BP2329 – Transferase, Bordetella pertussis

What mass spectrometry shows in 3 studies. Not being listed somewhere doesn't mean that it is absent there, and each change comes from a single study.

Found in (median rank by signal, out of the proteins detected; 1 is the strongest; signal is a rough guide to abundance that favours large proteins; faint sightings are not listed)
  cultured cells: rank 1300 of 1900 (2 studies, 930 to 1600)

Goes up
  hfq deletion vs wild type, both in iron-depleted medium — Bordetella pertussis Tohama I cultured in Steiner-Scholte medium — 2x (n=4)
  iron-depleted vs iron-replete medium, hfq mutant — Bordetella pertussis Tohama I cultured in Steiner-Scholte medium — quantified only in hfq mutant iron-depleted (n=4)

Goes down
  hfq deletion vs wild type, both in iron-replete medium — Bordetella pertussis Tohama I cultured in Steiner-Scholte medium — quantified only in WT iron-replete (n=4)